== FAN1 – Fanconi-associated nuclease 1, Homo sapiens ==

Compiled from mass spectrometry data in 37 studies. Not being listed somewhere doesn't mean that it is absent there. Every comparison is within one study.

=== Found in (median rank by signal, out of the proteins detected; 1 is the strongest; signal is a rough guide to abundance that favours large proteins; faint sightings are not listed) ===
• adrenal gland: #470 of 6300 (1 study)
• HepaRG cells: #340 of 2400 (1 study)
• glioma stem cells: #2000 of 7000 (1 study)
• MO3.13 cells: #1100 of 1700 (1 study)
• prostate cancer cells: #2900 of 9600 (1 study)
• hCMEC/D3 cells: #1700 of 3200 (1 study)
• IMR-90 cells: #3100 of 7500 (1 study)
• NT2-D1 cells: #2700 of 4800 (1 study)
• ovarian tumor: #3900 of 7300 (1 study)
• D283 Med cells: #4800 of 9600 (1 study)
• HEK293 cells: #4600 of 8000 (2 studies, 4500 to 4700)
• cultured cancer cells: #4900 of 8300 (1 study)
• Jurkat cells: #4900 of 7700 (1 study)
• colorectal tumor: #5800 of 10000 (1 study)
• induced pluripotent stem cells: #5300 of 7900 (4 studies, 270 to 6000)
• embryoid bodies: #6000 of 9500 (1 study)
• PSN1 cells: #5900 of 8900 (1 study)
• LS180 cells: #7000 of 11000 (1 study)

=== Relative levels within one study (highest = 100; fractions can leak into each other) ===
• BT-20 cells 100, T47D cells 77, SUM149PT cells 63, CAL-51 cells 56, down to HCC1143 cells 43
• A3 cells 100, MHH-CALL-2 cells 89, MOLT-4 cells 87, MOLT-3 cells 84, down to MOLT-16 cells 16

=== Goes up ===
• human ASC/TERT1 adipose-derived mesenchymal stem cells carrying an empty vector; osteogenic induction for 14 days vs growth medium (day 0), mock control cells: 1.5-fold (n=3)
• human HEK cells with inducible His-tagged SPG7; doxycycline-induced SPG7 E409Q vs uninduced (DMSO): 2.1-fold (n=5)
• NP-40-insoluble fraction of human IMR90 lung fibroblasts; replicative senescent vs proliferative: 8.5-fold (n=4)
• total lysate of human IMR90 lung fibroblasts; replicative senescent vs proliferative: 1.8-fold (n=4)
• human induced pluripotent stem cells differentiated into keratinocytes in culture; day 17 of differentiation vs day 0: 2.9-fold (n=5)

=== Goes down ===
• embryoid bodies differentiated from human HS980 embryonic stem cells vs human HS980 embryonic stem cells; embryoid body differentiation vs undifferentiated stem cells: 1.4-fold (n=3)
• induced hepatocytes differentiated from human iPSCs in culture vs human induced pluripotent stem cells; induced hepatocytes vs iPSCs, both control: quantified only in iPSC control (n=5)
• human hiPSC-derived Ngn2-induced neurons vs human hiPSCs; Ngn2-induced neurons (18 days) vs hiPSCs: 9.3-fold (n=2)
• H9 human embryonic stem cells differentiating into induced neurons by NGN2 induction; day 4 vs day 0 of neuronal differentiation: 1.5-fold (n=2)
• H9 human embryonic stem cells differentiating into induced neurons by NGN2 induction; day 6 vs day 0 of neuronal differentiation: 1.4-fold (n=2)
• H9 human embryonic stem cells differentiating into induced neurons by NGN2 induction; day 8 vs day 0 of neuronal differentiation: 1.8-fold (n=2)
• H9 human embryonic stem cells differentiating into induced neurons by NGN2 induction; day 10 vs day 0 of neuronal differentiation: 1.7-fold (n=2)
• H9 human embryonic stem cells differentiating into induced neurons by NGN2 induction; day 12 vs day 0 of neuronal differentiation: 1.5-fold (n=2)
• human induced pluripotent stem cells differentiated into keratinocytes in culture; passage 0 vs day 17 of differentiation: 1.6-fold (n=5)
• human LNCaP cells grown in charcoal-stripped serum medium; 10 nM R1881 vs ethanol vehicle: 1.8-fold (n=3)
• human LNCaP cells; compound T (48 h) vs DMSO: 7.1-fold (n=3)
• human PSN1 pancreatic cancer cells; JNJ-64619178 plus indisulam (96 h) vs DMSO: 5.7-fold (n=8)
• human SW1222 colorectal cancer cells; acidic pH 6.4 vs pH 7.4, both in hypoxia: 1.9-fold (n=3)
• human U1 promonocytic cells latently infected with HIV-1; DON plus prostratin vs untreated: 1.6-fold (n=3)

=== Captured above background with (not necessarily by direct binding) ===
• streptavidin-bead pull-downs from human HEK293T cell lysate; nucleosome pull-down vs empty beads: quantified only in nucleosome (n=3)

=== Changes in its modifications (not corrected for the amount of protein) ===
• S179 phosphorylation (Q9Y2M0): human pluripotent stem cells differentiating into cerebral organoids; 4 days vs 0 min of differentiation: 1.5-fold lower (n=4)
• S179 phosphorylation (Q9Y2M0): human pluripotent stem cells differentiating into cerebral organoids; 8 days vs 0 min of differentiation: 1.8-fold lower (n=4)
• S180 phosphorylation (Q9Y2M0): human DLD-1 cells; 10% serum (10 min) vs untreated: 5.1-fold lower (n=4)
• S180 phosphorylation (Q9Y2M0): human pancreatic ductal adenocarcinoma cells; copanlisib plus subasumstat (24 h) vs vehicle control (24 h): 1.5-fold lower (n=3)
• S180 phosphorylation (Q9Y2M0): human pluripotent stem cells differentiating into cerebral organoids; 4 days vs 0 min of differentiation: 1.3-fold lower (n=4)
• S180 phosphorylation (Q9Y2M0): human pluripotent stem cells differentiating into cerebral organoids; 8 days vs 0 min of differentiation: 1.5-fold lower (n=4)
• S197 phosphorylation (Q9Y2M0): human RPE-1 retinal pigment epithelial cells; DYRK1A(WT)-SFB overexpression vs parental: 2.2-fold lower (n=4)
• S197 phosphorylation (Q9Y2M0): human RPE-1 retinal pigment epithelial cells; kinase-dead DYRK1A(K188R)-SFB vs wild-type DYRK1A-SFB overexpression: 2-fold higher (n=4)